== Interferon regulatory factor 3 (IRF3), Gallus gallus ==

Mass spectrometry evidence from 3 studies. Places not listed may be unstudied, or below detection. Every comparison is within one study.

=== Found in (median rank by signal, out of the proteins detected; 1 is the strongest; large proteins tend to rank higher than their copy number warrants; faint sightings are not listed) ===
  liver | no. 2900 of 5300 (1 study)
  bursa of Fabricius (Gallus gallus with Reticuloendotheliosis virus) | no. 3300 of 5600 (1 study)

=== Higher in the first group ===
  chicken type I interferon (6 h) vs mock, in SILAC-labelled chicken DF-1 fibroblast cells: 3.4-fold (n=2)
  transfected poly(I:C) (6 h) vs mock, in SILAC-labelled chicken DF-1 fibroblast cells: 2.5-fold (n=2)